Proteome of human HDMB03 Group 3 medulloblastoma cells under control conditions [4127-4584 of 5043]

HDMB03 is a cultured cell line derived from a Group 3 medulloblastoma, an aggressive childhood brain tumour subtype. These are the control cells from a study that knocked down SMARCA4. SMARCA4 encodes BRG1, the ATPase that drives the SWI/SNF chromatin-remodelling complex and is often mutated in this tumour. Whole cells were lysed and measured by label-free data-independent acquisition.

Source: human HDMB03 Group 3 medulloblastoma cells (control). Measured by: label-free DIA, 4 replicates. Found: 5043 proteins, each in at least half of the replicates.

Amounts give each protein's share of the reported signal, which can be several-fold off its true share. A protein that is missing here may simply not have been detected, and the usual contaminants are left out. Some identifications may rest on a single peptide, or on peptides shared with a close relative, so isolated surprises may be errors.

PGS1, CDP-diacylglycerol--glycerol-3-phosphate 3-phosphatidyltransferase, mitochondrial  14 ppm
CENPA, Histone H3-like centromeric protein A  14 ppm
C9orf50, Uncharacterized protein C9orf50  14 ppm
STK32C, Serine/threonine-protein kinase 32C  14 ppm
DNAJC13, DnaJ homolog subfamily C member 13  14 ppm
TMEM126A, Transmembrane protein 126A  14 ppm
ENGASE, Cytosolic endo-beta-N-acetylglucosaminidase  14 ppm
ERCC6L, DNA excision repair protein ERCC-6-like  14 ppm
KLF16, Krueppel-like factor 16  14 ppm
UAP1L1, UDP-N-acetylhexosamine pyrophosphorylase-like protein 1  14 ppm
TERF2, Telomeric repeat-binding factor 2  14 ppm
COG5, Conserved oligomeric Golgi complex subunit 5  14 ppm
GTF2E2, Transcription initiation factor IIE subunit beta  14 ppm
UTY/KDM6A, Histone demethylase UTY  14 ppm
RUFY1, RUN and FYVE domain-containing protein 1  14 ppm
DNAJC1, DnaJ homolog subfamily C member 1  14 ppm
MORC3, MORC family CW-type zinc finger protein 3  14 ppm
GAK, Cyclin-G-associated kinase  14 ppm
RIOK1, Serine/threonine-protein kinase RIO1  14 ppm
PPM1B, Protein phosphatase 1B  14 ppm
RMND5A, E3 ubiquitin-protein transferase RMND5A  14 ppm
POLR2J, DNA-directed RNA polymerase II subunit RPB11-a  14 ppm
FOXO3, Forkhead box protein O3  14 ppm
NSMCE2, E3 SUMO-protein ligase NSE2  14 ppm
HELZ, Probable helicase with zinc finger domain  14 ppm
FERMT1, Fermitin family homolog 1  14 ppm
IVNS1ABP, Influenza virus NS1A-binding protein  14 ppm
TPMT, Thiopurine S-methyltransferase  14 ppm
NAB1, NGFI-A-binding protein 1  14 ppm
TRMT61B, tRNA (adenine(58)-N(1))-methyltransferase, mitochondrial  14 ppm
FAM234B, Protein FAM234B  14 ppm
TMEM184C, Transmembrane protein 184C  14 ppm
TMEM260, Protein O-mannosyl-transferase TMEM260  14 ppm
MED16, Mediator of RNA polymerase II transcription subunit 16  14 ppm
STX16, Syntaxin-16  14 ppm
NAA40, N-alpha-acetyltransferase 40  14 ppm
CHMP7, Charged multivesicular body protein 7  14 ppm
HAX1, HCLS1-associated protein X-1  14 ppm
TOLLIP, Toll-interacting protein  14 ppm
CDK5RAP2, CDK5 regulatory subunit-associated protein 2  14 ppm
PACC1, Proton-activated chloride channel  14 ppm
ZCCHC9, Zinc finger CCHC domain-containing protein 9  14 ppm
STK38L, Serine/threonine-protein kinase 38-like  14 ppm
USP19, Ubiquitin carboxyl-terminal hydrolase 19  14 ppm
DPH1, 2-(3-amino-3-carboxypropyl)histidine synthase subunit 1  14 ppm
FKBP7, Peptidyl-prolyl cis-trans isomerase FKBP7  14 ppm
TSC2, Tuberin  14 ppm
EFR3A, Protein EFR3 homolog A  14 ppm
ABL2, Tyrosine-protein kinase ABL2  14 ppm
TMEM41A, Transmembrane protein 41A  14 ppm
TRAPPC8, Trafficking protein particle complex subunit 8  14 ppm
ERGIC2, Endoplasmic reticulum-Golgi intermediate compartment protein 2  14 ppm
NOPCHAP1, NOP protein chaperone 1  14 ppm
TRMU, Mitochondrial tRNA-specific 2-thiouridylase 1  14 ppm
BCL11A, BCL11 transcription factor A  14 ppm
ANLN, Anillin  14 ppm
TWNK, Twinkle mtDNA helicase  14 ppm
CEP97, Centrosomal protein of 97 kDa  14 ppm
LIMS1, LIM and senescent cell antigen-like-containing domain protein 1  14 ppm
HNRNPA1L2, Heterogeneous nuclear ribonucleoprotein A1-like 2  14 ppm
SELENOF, Selenoprotein F  13 ppm
SIL1, Nucleotide exchange factor SIL1  13 ppm
BACC1, BPTF-associated chromatin complex component 1  13 ppm
NDFIP1, NEDD4 family-interacting protein 1  13 ppm
NAPG, Gamma-soluble NSF attachment protein  13 ppm
KDM1B, Lysine-specific histone demethylase 2  13 ppm
LRRC58, Leucine-rich repeat-containing protein 58  13 ppm
HECTD1, E3 ubiquitin-protein ligase HECTD1  13 ppm
RWDD1, RWD domain-containing protein 1  13 ppm
ZMAT2, Zinc finger matrin-type protein 2  13 ppm
NUFIP1, FMR1-interacting protein NUFIP1  13 ppm
ELP6, Elongator complex protein 6  13 ppm
COA5, Cytochrome c oxidase assembly factor 5  13 ppm
PTPRG, Receptor-type tyrosine-protein phosphatase gamma  13 ppm
NAGK, N-acetyl-D-glucosamine kinase  13 ppm
MED23, Mediator of RNA polymerase II transcription subunit 23  13 ppm
CHD9, Chromodomain-helicase-DNA-binding protein 9  13 ppm
SHOC2, Leucine-rich repeat protein SHOC-2  13 ppm
EBF3/EBF2/EBF1, Transcription factor COE3  13 ppm
OTUD6B, Deubiquitinase OTUD6B  13 ppm
POGK, Pogo transposable element with KRAB domain  13 ppm
NVL, Nuclear valosin-containing protein-like  13 ppm
SUV39H1, Histone-lysine N-methyltransferase SUV39H1  13 ppm
MT-ND6, NADH-ubiquinone oxidoreductase chain 6  13 ppm
DCAF8, DDB1- and CUL4-associated factor 8  13 ppm
NME3, Nucleoside diphosphate kinase 3  13 ppm
OTUD4, OTU domain-containing protein 4  13 ppm
NCOA6, Nuclear receptor coactivator 6  13 ppm
MED24, Mediator of RNA polymerase II transcription subunit 24  13 ppm
BAG5, BAG family molecular chaperone regulator 5  13 ppm
UBE4A, Ubiquitin conjugation factor E4 A  13 ppm
TSEN15, tRNA-splicing endonuclease subunit Sen15  13 ppm
RBMS1, RNA-binding motif, single-stranded-interacting protein 1  13 ppm
TTI1, TELO2-interacting protein 1 homolog  13 ppm
PIP5K1A, Phosphatidylinositol 4-phosphate 5-kinase type-1 alpha  13 ppm
MCM10, Protein MCM10 homolog  13 ppm
KIF13A, Kinesin-like protein KIF13A  13 ppm
STAU2, Double-stranded RNA-binding protein Staufen homolog 2  13 ppm
DNM1, Dynamin-1  13 ppm
SDHC, Succinate dehydrogenase cytochrome b560 subunit, mitochondrial  13 ppm
ARHGEF10, Rho guanine nucleotide exchange factor 10  13 ppm
GOLGA3, Golgin subfamily A member 3  13 ppm
ALG1, Chitobiosyldiphosphodolichol beta-mannosyltransferase  13 ppm
CLPTM1, Putative lipid scramblase CLPTM1  13 ppm
SRGAP3, SLIT-ROBO Rho GTPase-activating protein 3  13 ppm
CCDC25, Coiled-coil domain-containing protein 25  13 ppm
HNRNPH2, Heterogeneous nuclear ribonucleoprotein H2  13 ppm
AEBP2, Zinc finger protein AEBP2  13 ppm
GLE1, mRNA export factor GLE1  13 ppm
GXYLT1, Glucoside xylosyltransferase 1  13 ppm
TANC1, Protein TANC1  13 ppm
PPP2R1B, Serine/threonine-protein phosphatase 2A 65 kDa regulatory subunit A beta isoform  13 ppm
HAUS5, HAUS augmin-like complex subunit 5  13 ppm
DLL3, Delta-like protein 3  13 ppm
ABCB10, ATP-binding cassette sub-family B member 10, mitochondrial  13 ppm
NUDT2, Bis(5'-nucleosyl)-tetraphosphatase [asymmetrical]  13 ppm
ATP6AP2, Renin receptor  13 ppm
NUDT16, U8 snoRNA-decapping enzyme  13 ppm
PUS7L, Pseudouridylate synthase PUS7L  13 ppm
DENND11, DENN domain-containing protein 11  13 ppm
PCYOX1, Prenylcysteine oxidase 1  13 ppm
DMAC2L, ATP synthase subunit s, mitochondrial  13 ppm
NAGLU, Alpha-N-acetylglucosaminidase  13 ppm
RARS2, Probable arginine--tRNA ligase, mitochondrial  13 ppm
PODXL2, Podocalyxin-like protein 2  13 ppm
BRF1, Transcription factor IIIB 90 kDa subunit  13 ppm
MED30, Mediator of RNA polymerase II transcription subunit 30  13 ppm
CACUL1, CDK2-associated and cullin domain-containing protein 1  13 ppm
TRUB2, Pseudouridylate synthase TRUB2, mitochondrial  12 ppm
POMGNT2, Protein O-linked-mannose beta-1,4-N-acetylglucosaminyltransferase 2  12 ppm
CD44, CD44 antigen  12 ppm
DHRS4L1/DHRS4, Putative dehydrogenase/reductase SDR family member 4-like 1  12 ppm
RPAP1, RNA polymerase II-associated protein 1  12 ppm
PPP1R21, Protein phosphatase 1 regulatory subunit 21  12 ppm
SLC19A2, Thiamine transporter 1  12 ppm
TRAF2, TNF receptor-associated factor 2  12 ppm
MADD, MAP kinase-activating death domain protein  12 ppm
DNAJC17, DnaJ homolog subfamily C member 17  12 ppm
GPC1, Glypican-1  12 ppm
PYGO2, Pygopus homolog 2  12 ppm
SDF2L1, Stromal cell-derived factor 2-like protein 1  12 ppm
INTS12, Integrator complex subunit 12  12 ppm
RCHY1, RING finger and CHY zinc finger domain-containing protein 1  12 ppm
CNDP1, Beta-Ala-His dipeptidase  12 ppm
C19orf47, Uncharacterized protein C19orf47  12 ppm
GPATCH11, G patch domain-containing protein 11  12 ppm
KIF15, Kinesin-like protein KIF15  12 ppm
ALG2, Alpha-1,3/1,6-mannosyltransferase ALG2  12 ppm
MCM3AP, Germinal-center associated nuclear protein  12 ppm
FGD4, FYVE, RhoGEF and PH domain-containing protein 4  12 ppm
ZPR1, Zinc finger protein ZPR1  12 ppm
ZNF717, Zinc finger protein 717  12 ppm
TLE4, Transducin-like enhancer protein 4  12 ppm
FHIT, Bis(5'-adenosyl)-triphosphatase  12 ppm
C1orf50, Uncharacterized protein C1orf50  12 ppm
TCF7/TCF7L1/TCF7L2/…, Transcription factor 7  12 ppm
DENND1A, DENN domain-containing protein 1A  12 ppm
ANKLE2, Ankyrin repeat and LEM domain-containing protein 2  12 ppm
ELF2, ETS-related transcription factor Elf-2  12 ppm
IGSF3, Immunoglobulin superfamily member 3  12 ppm
VPS13A, Intermembrane lipid transfer protein VPS13A  12 ppm
FAM83D, Protein FAM83D  12 ppm
XIAP, E3 ubiquitin-protein ligase XIAP  12 ppm
SLU7, Pre-mRNA-splicing factor SLU7  12 ppm
DNAJC21, DnaJ homolog subfamily C member 21  12 ppm
ABHD15, Protein ABHD15  12 ppm
ZNF548, Zinc finger protein 548  12 ppm
GEMIN8, Gem-associated protein 8  12 ppm
LRCH4, Leucine-rich repeat and calponin homology domain-containing protein 4  12 ppm
GTF2E1, General transcription factor IIE subunit 1  12 ppm
ARFIP2, Arfaptin-2  12 ppm
USP24, Ubiquitin carboxyl-terminal hydrolase 24  12 ppm
HDAC6, Protein deacetylase HDAC6  12 ppm
GPC4, Glypican-4  12 ppm
COX11, Cytochrome c oxidase assembly protein COX11, mitochondrial  12 ppm
CHUK, Inhibitor of nuclear factor kappa-B kinase subunit alpha  12 ppm
ASF1B, Histone chaperone ASF1B  12 ppm
CAMLG, Guided entry of tail-anchored proteins factor CAMLG  12 ppm
GYS1, Glycogen [starch] synthase, muscle  12 ppm
ARHGAP19, Rho GTPase-activating protein 19  12 ppm
GOSR1, Golgi SNAP receptor complex member 1  12 ppm
SCAP, Sterol regulatory element-binding protein cleavage-activating protein  12 ppm
CHMP2B, Charged multivesicular body protein 2b  12 ppm
MAP4K4, Mitogen-activated protein kinase kinase kinase kinase 4  12 ppm
VPS33B, Vacuolar protein sorting-associated protein 33B  12 ppm
USP32, Ubiquitin carboxyl-terminal hydrolase 32  12 ppm
HIP1R, Huntingtin-interacting protein 1-related protein  12 ppm
RALGAPA2, Ral GTPase-activating protein subunit alpha-2  12 ppm
C2orf49, Ashwin  12 ppm
TIMMDC1, Complex I assembly factor TIMMDC1, mitochondrial  12 ppm
ABRACL, Costars family protein ABRACL  12 ppm
EDEM3, ER degradation-enhancing alpha-mannosidase-like protein 3  12 ppm
COA1, Cytochrome c oxidase assembly factor 1 homolog  12 ppm
CYB5R1, NADH-cytochrome b5 reductase 1  12 ppm
UBN2, Ubinuclein-2  12 ppm
NCAPH2, Condensin-2 complex subunit H2  12 ppm
COQ3, Ubiquinone biosynthesis O-methyltransferase, mitochondrial  12 ppm
INIP, SOSS complex subunit C  12 ppm
POLR1H, DNA-directed RNA polymerase I subunit RPA12  12 ppm
ZNF17, Zinc finger protein 17  12 ppm
AMZ2, Archaemetzincin-2  12 ppm
ABLIM1, Actin-binding LIM protein 1  12 ppm
SDC4, Syndecan-4  12 ppm
HDHD3, Haloacid dehalogenase-like hydrolase domain-containing protein 3  12 ppm
NBEAL1, Neurobeachin-like protein 1  12 ppm
MPP7, MAGUK p55 subfamily member 7  12 ppm
GNB1L, Guanine nucleotide-binding protein subunit beta-like protein 1  12 ppm
OSBPL1A, Oxysterol-binding protein-related protein 1  12 ppm
CAPN7, Calpain-7  12 ppm
CCDC88A, Girdin  12 ppm
NRP2, Neuropilin-2  12 ppm
NAV1, Neuron navigator 1  12 ppm
SH3GLB2, Endophilin-B2  12 ppm
TUBB2A, Tubulin beta-2A chain  12 ppm
CEP43, Centrosomal protein 43  12 ppm
TAF4, Transcription initiation factor TFIID subunit 4  11 ppm
TRAF3, TNF receptor-associated factor 3  11 ppm
EXO1, Exonuclease 1  11 ppm
ZNF146, Zinc finger protein OZF  11 ppm
PBX1, Pre-B-cell leukemia transcription factor 1  11 ppm
RAPGEF1, Rap guanine nucleotide exchange factor 1  11 ppm
UQCR11, Cytochrome b-c1 complex subunit 10  11 ppm
MED18, Mediator of RNA polymerase II transcription subunit 18  11 ppm
SLC38A2, Sodium-coupled neutral amino acid symporter 2  11 ppm
DOT1L, Histone-lysine N-methyltransferase, H3 lysine-79 specific  11 ppm
PNPLA6, Patatin-like phospholipase domain-containing protein 6  11 ppm
NABP2, SOSS complex subunit B1  11 ppm
TXNL4A, Thioredoxin-like protein 4A  11 ppm
ZBTB10, Zinc finger and BTB domain-containing protein 10  11 ppm
ATP2B4, Plasma membrane calcium-transporting ATPase 4  11 ppm
GGA1, ADP-ribosylation factor-binding protein GGA1  11 ppm
ZKSCAN4, Zinc finger protein with KRAB and SCAN domains 4  11 ppm
ASAH1, Acid ceramidase  11 ppm
MEN1, Menin  11 ppm
POLE2, DNA polymerase epsilon subunit 2  11 ppm
DPH2, 2-(3-amino-3-carboxypropyl)histidine synthase subunit 2  11 ppm
BLOC1S4, Biogenesis of lysosome-related organelles complex 1 subunit 4  11 ppm
CHMP4A, Charged multivesicular body protein 4a  11 ppm
ATG7, Ubiquitin-like modifier-activating enzyme ATG7  11 ppm
SPAG5, Sperm-associated antigen 5  11 ppm
KIAA2013, Uncharacterized protein KIAA2013  11 ppm
GPR180, Integral membrane protein GPR180  11 ppm
ZNHIT6, Box C/D snoRNA protein 1  11 ppm
IRS1, Insulin receptor substrate 1  11 ppm
MED28, Mediator of RNA polymerase II transcription subunit 28  11 ppm
ADAT2, tRNA-specific adenosine deaminase 2  11 ppm
EML1, Echinoderm microtubule-associated protein-like 1  11 ppm
ALG13, UDP-N-acetylglucosamine transferase subunit ALG13  11 ppm
STUB1, E3 ubiquitin-protein ligase CHIP  11 ppm
VPS39, Vam6/Vps39-like protein  11 ppm
MCOLN3, Mucolipin-3  11 ppm
COG4, Conserved oligomeric Golgi complex subunit 4  11 ppm
LYN/HCK, Tyrosine-protein kinase Lyn  11 ppm
TRIM26, Tripartite motif-containing protein 26  11 ppm
ROBO1, Roundabout homolog 1  11 ppm
ZBTB21, Zinc finger and BTB domain-containing protein 21  11 ppm
MAP3K7, Mitogen-activated protein kinase kinase kinase 7  11 ppm
ASPM, Abnormal spindle-like microcephaly-associated protein  11 ppm
CYP20A1, Cytochrome P450 20A1  11 ppm
PAPOLG, Poly(A) polymerase gamma  11 ppm
C15orf39, Uncharacterized protein C15orf39  11 ppm
PRKCE, Protein kinase C epsilon type  11 ppm
HYCC1, Hyccin  11 ppm
PIK3C2A, Phosphatidylinositol 4-phosphate 3-kinase C2 domain-containing subunit alpha  11 ppm
MPG, DNA-3-methyladenine glycosylase  11 ppm
SCPEP1, Retinoid-inducible serine carboxypeptidase  11 ppm
STX18, Syntaxin-18  11 ppm
CCDC22, Coiled-coil domain-containing protein 22  11 ppm
RAB29, Ras-related protein Rab-7L1  11 ppm
GGA2, ADP-ribosylation factor-binding protein GGA2  11 ppm
SURF2, Surfeit locus protein 2  11 ppm
TOR3A, Torsin-3A  11 ppm
OSGEPL1, tRNA N6-adenosine threonylcarbamoyltransferase, mitochondrial  11 ppm
ITGAV, Integrin alpha-V  11 ppm
SCYL2, SCY1-like protein 2  11 ppm
PRKACA, cAMP-dependent protein kinase catalytic subunit alpha  11 ppm
SRD5A3, Polyprenal reductase  11 ppm
ATG9A, Autophagy-related protein 9A  11 ppm
C1orf122, Uncharacterized protein C1orf122  11 ppm
SHC1, SHC-transforming protein 1  11 ppm
GATAD1, GATA zinc finger domain-containing protein 1  11 ppm
NEDD1, Protein NEDD1  11 ppm
PRCP, Lysosomal Pro-X carboxypeptidase  11 ppm
RERE, Arginine-glutamic acid dipeptide repeats protein  11 ppm
USP8, Ubiquitin carboxyl-terminal hydrolase 8  11 ppm
BIRC5, Baculoviral IAP repeat-containing protein 5  11 ppm
PNMA8A, Paraneoplastic antigen-like protein 8A  11 ppm
TEX2, Testis-expressed protein 2  11 ppm
PCIF1, mRNA (2'-O-methyladenosine-N(6)-)-methyltransferase  11 ppm
SERPINF1, Pigment epithelium-derived factor  11 ppm
MARK3, MAP/microtubule affinity-regulating kinase 3  10 ppm
OOSP2, Oocyte-secreted protein 2  10 ppm
SECISBP2, Selenocysteine insertion sequence-binding protein 2  10 ppm
PSTPIP2, Proline-serine-threonine phosphatase-interacting protein 2  10 ppm
COMMD9, COMM domain-containing protein 9  10 ppm
RAD51AP1, RAD51-associated protein 1  10 ppm
SLC5A3, Sodium/myo-inositol cotransporter  10 ppm
PLPP6, Polyisoprenoid diphosphate/phosphate phosphohydrolase PLPP6  10 ppm
NOMO3/NOMO2, BOS complex subunit NOMO3  10 ppm
RAF1, RAF proto-oncogene serine/threonine-protein kinase  10 ppm
TTC7B, Tetratricopeptide repeat protein 7B  10 ppm
SHPRH, E3 ubiquitin-protein ligase SHPRH  10 ppm
XPO6, Exportin-6  10 ppm
LZTFL1, Leucine zipper transcription factor-like protein 1  10 ppm
CCDC85C, Coiled-coil domain-containing protein 85C  10 ppm
CD59, CD59 glycoprotein  10 ppm
COMTD1, Catechol O-methyltransferase domain-containing protein 1  10 ppm
RBM23, Probable RNA-binding protein 23  10 ppm
NFX1, Transcriptional repressor NF-X1  10 ppm
DCP1B, mRNA-decapping enzyme 1B  10 ppm
ARIH1, E3 ubiquitin-protein ligase ARIH1  10 ppm
SLC39A7, Zinc transporter SLC39A7  10 ppm
RTL8A, Retrotransposon Gag-like protein 8A  10 ppm
DVL2, Segment polarity protein dishevelled homolog DVL-2  10 ppm
CRCP, DNA-directed RNA polymerase III subunit RPC9  10 ppm
SRBD1, S1 RNA-binding domain-containing protein 1  10 ppm
ZBTB40, Zinc finger and BTB domain-containing protein 40  10 ppm
EYS, Protein eyes shut homolog  10 ppm
COPG2, Coatomer subunit gamma-2  10 ppm
MYL4, Myosin light chain 4  10 ppm
FAM8A1, Protein FAM8A1  10 ppm
PIGT, GPI-anchor transamidase component PIGT  10 ppm
ZNF346, Zinc finger protein 346  10 ppm
RETSAT, All-trans-retinol 13,14-reductase  10 ppm
CAMK2G, Calcium/calmodulin-dependent protein kinase type II subunit gamma  9.9 ppm
DUSP11, RNA/RNP complex-1-interacting phosphatase  9.9 ppm
SLC4A7, Sodium bicarbonate cotransporter 3  9.9 ppm
PIAS1, E3 SUMO-protein ligase PIAS1  9.9 ppm
COX7A2L, Cytochrome c oxidase subunit 7A2-like, mitochondrial  9.9 ppm
POLR2M, DNA-directed RNA polymerase II subunit GRINL1A, isoforms 4/5  9.9 ppm
FBLN1, Fibulin-1  9.9 ppm
MED15, Mediator of RNA polymerase II transcription subunit 15  9.9 ppm
BLOC1S5, Biogenesis of lysosome-related organelles complex 1 subunit 5  9.9 ppm
C1orf174, UPF0688 protein C1orf174  9.9 ppm
CCZ1B/CCZ1, Vacuolar fusion protein CCZ1 homolog B  9.9 ppm
ARHGAP5, Rho GTPase-activating protein 5  9.9 ppm
RHBDD2, Rhomboid domain-containing protein 2  9.8 ppm
KSR1, Kinase suppressor of Ras 1  9.8 ppm
RABGEF1, Rab5 GDP/GTP exchange factor  9.8 ppm
DGCR8, Microprocessor complex subunit DGCR8  9.8 ppm
PIGS, GPI-anchor transamidase component PIGS  9.8 ppm
MASTL, Serine/threonine-protein kinase greatwall  9.8 ppm
PAN2, PAN2-PAN3 deadenylation complex catalytic subunit PAN2  9.8 ppm
CYFIP2, Cytoplasmic FMR1-interacting protein 2  9.8 ppm
ZFAND6, AN1-type zinc finger protein 6  9.8 ppm
ZNF358, Zinc finger protein 358  9.8 ppm
CRLF3, Cytokine receptor-like factor 3  9.8 ppm
AFAP1, Actin filament-associated protein 1  9.8 ppm
SCAMP2, Secretory carrier-associated membrane protein 2  9.7 ppm
ACSS2, Acetyl-coenzyme A synthetase, cytoplasmic  9.7 ppm
MRPL33, Large ribosomal subunit protein bL33m  9.7 ppm
LARP1B, La-related protein 1B  9.7 ppm
QPCTL, Glutaminyl-peptide cyclotransferase-like protein  9.7 ppm
ATAD5, ATPase family AAA domain-containing protein 5  9.7 ppm
CTU2, Cytoplasmic tRNA 2-thiolation protein 2  9.6 ppm
CHEK1, Serine/threonine-protein kinase Chk1  9.6 ppm
ING3, Inhibitor of growth protein 3  9.6 ppm
LDB1, LIM domain-binding protein 1  9.6 ppm
PIK3R4, Phosphoinositide 3-kinase regulatory subunit 4  9.6 ppm
USP16, Ubiquitin carboxyl-terminal hydrolase 16  9.6 ppm
DIP2B, Disco-interacting protein 2 homolog B  9.6 ppm
GLCE, D-glucuronyl C5-epimerase  9.6 ppm
NFKBIB, NF-kappa-B inhibitor beta  9.6 ppm
EEFSEC, Selenocysteine-specific elongation factor  9.5 ppm
TMEM106C, Transmembrane protein 106C  9.5 ppm
SAMHD1, Deoxynucleoside triphosphate triphosphohydrolase SAMHD1  9.5 ppm
ANAPC13, Anaphase-promoting complex subunit 13  9.5 ppm
TPCN1, Two pore channel protein 1  9.5 ppm
DDX59, Probable ATP-dependent RNA helicase DDX59  9.5 ppm
COG2, Conserved oligomeric Golgi complex subunit 2  9.5 ppm
VPS16, Vacuolar protein sorting-associated protein 16 homolog  9.5 ppm
CLK3, Dual specificity protein kinase CLK3  9.5 ppm
NCAPD3, Condensin-2 complex subunit D3  9.5 ppm
TTI2, TELO2-interacting protein 2  9.4 ppm
CD58, Lymphocyte function-associated antigen 3  9.4 ppm
TRAPPC1, Trafficking protein particle complex subunit 1  9.4 ppm
SSBP4, Single-stranded DNA-binding protein 4  9.3 ppm
PDZD8, PDZ domain-containing protein 8  9.3 ppm
SGF29, SAGA-associated factor 29  9.3 ppm
C19orf25, UPF0449 protein C19orf25  9.3 ppm
VPS13C, Intermembrane lipid transfer protein VPS13C  9.3 ppm
SLC30A7, Zinc transporter 7  9.3 ppm
NDUFB6, NADH dehydrogenase [ubiquinone] 1 beta subcomplex subunit 6  9.2 ppm
PIP4P1, Type 1 phosphatidylinositol 4,5-bisphosphate 4-phosphatase  9.2 ppm
TIGD2, Tigger transposable element-derived protein 2  9.2 ppm
FBXL20, F-box/LRR-repeat protein 20  9.2 ppm
OIP5, Protein Mis18-beta  9.2 ppm
SPDL1, Protein Spindly  9.2 ppm
GJA1, Gap junction alpha-1 protein  9.2 ppm
MAPK8, Mitogen-activated protein kinase 8  9.2 ppm
LAMA5, Laminin subunit alpha-5  9.1 ppm
ZFAT, Zinc finger protein ZFAT  9.1 ppm
ATF2, Cyclic AMP-dependent transcription factor ATF-2  9.1 ppm
IGF1R, Insulin-like growth factor 1 receptor  9.1 ppm
CTNNAL1, Alpha-catulin  9 ppm
ARB2A, Cotranscriptional regulator ARB2A  9 ppm
HSPA12A, Heat shock 70 kDa protein 12A  9 ppm
SCAPER, S phase cyclin A-associated protein in the endoplasmic reticulum  9 ppm
NAB2, NGFI-A-binding protein 2  9 ppm
ETFRF1, Electron transfer flavoprotein regulatory factor 1  9 ppm
NOL3, Nucleolar protein 3  9 ppm
PIK3AP1, Phosphoinositide 3-kinase adapter protein 1  9 ppm
USPL1, SUMO-specific isopeptidase USPL1  9 ppm
NDC80, Kinetochore protein NDC80 homolog  9 ppm
ZNF773, Zinc finger protein 773  8.9 ppm
GABARAP, Gamma-aminobutyric acid receptor-associated protein  8.9 ppm
HOMER1, Homer protein homolog 1  8.9 ppm
BANP, Protein BANP  8.9 ppm
GDAP1, Ganglioside-induced differentiation-associated protein 1  8.8 ppm
ERICH1, Glutamate-rich protein 1  8.8 ppm
TMEM41B, Transmembrane protein 41B  8.8 ppm
FOXJ3, Forkhead box protein J3  8.8 ppm
PREX1, Phosphatidylinositol 3,4,5-trisphosphate-dependent Rac exchanger 1 protein  8.8 ppm
PRKAR1B, cAMP-dependent protein kinase type I-beta regulatory subunit  8.8 ppm
SETD1A, Histone-lysine N-methyltransferase SETD1A  8.7 ppm
ZNF143, Zinc finger protein 143  8.7 ppm
EFL1, Elongation factor-like GTPase 1  8.7 ppm
DMAC2, Distal membrane-arm assembly complex protein 2  8.7 ppm
VPS52, Vacuolar protein sorting-associated protein 52 homolog  8.7 ppm
CDC42BPB, Serine/threonine-protein kinase MRCK beta  8.7 ppm
DGKE, Diacylglycerol kinase epsilon  8.6 ppm
MYLK, Myosin light chain kinase, smooth muscle  8.6 ppm
PCCA, Propionyl-CoA carboxylase alpha chain, mitochondrial  8.6 ppm
HAUS7, HAUS augmin-like complex subunit 7  8.6 ppm
TSC22D2, TSC22 domain family protein 2  8.6 ppm
MAP7D3, MAP7 domain-containing protein 3  8.6 ppm
KBTBD11, Kelch repeat and BTB domain-containing protein 11  8.6 ppm
NFIC, Nuclear factor 1 C-type  8.5 ppm
MOCS3, Adenylyltransferase and sulfurtransferase MOCS3  8.5 ppm
ZNF148, Zinc finger protein 148  8.5 ppm
CDIPT, CDP-diacylglycerol--inositol 3-phosphatidyltransferase  8.5 ppm
ERO1B, ERO1-like protein beta  8.5 ppm
CNST, Consortin  8.5 ppm
SDHAF4, Succinate dehydrogenase assembly factor 4, mitochondrial  8.5 ppm
ZNF316, Zinc finger protein 316  8.5 ppm
NOCT, Nocturnin  8.5 ppm
CRACD, Capping protein-inhibiting regulator of actin dynamics  8.4 ppm
SETDB2, Histone-lysine N-methyltransferase SETDB2  8.4 ppm
MCTS2, Malignant T-cell-amplified sequence 2  8.4 ppm
MAP4K5, Mitogen-activated protein kinase kinase kinase kinase 5  8.4 ppm
ESRRB/ESRRA, Steroid hormone receptor ERR2  8.4 ppm
KAZN, Kazrin  8.4 ppm
TMEM263, Transmembrane protein 263  8.4 ppm
MND1, Meiotic nuclear division protein 1 homolog  8.4 ppm
VRK3, Serine/threonine-protein kinase VRK3  8.4 ppm
MCU, Calcium uniporter protein, mitochondrial  8.4 ppm
RAD9A, Cell cycle checkpoint control protein RAD9A  8.4 ppm
NKX2-6, Homeobox protein Nkx-2.6  8.4 ppm
STXBP3, Syntaxin-binding protein 3  8.4 ppm
UQCC6, Ubiquinol-cytochrome c reductase complex assembly factor 6  8.3 ppm
DIAPH3, Protein diaphanous homolog 3  8.3 ppm
PIGO, GPI ethanolamine phosphate transferase 3, catalytic subunit  8.3 ppm
PTPN23, Tyrosine-protein phosphatase non-receptor type 23  8.3 ppm
TRAF5, TNF receptor-associated factor 5  8.3 ppm
KCT2, Keratinocyte-associated transmembrane protein 2  8.3 ppm
RHOG, Rho-related GTP-binding protein RhoG  8.2 ppm
ZNF768, Zinc finger protein 768  8.2 ppm
SIX4, Homeobox protein SIX4  8.2 ppm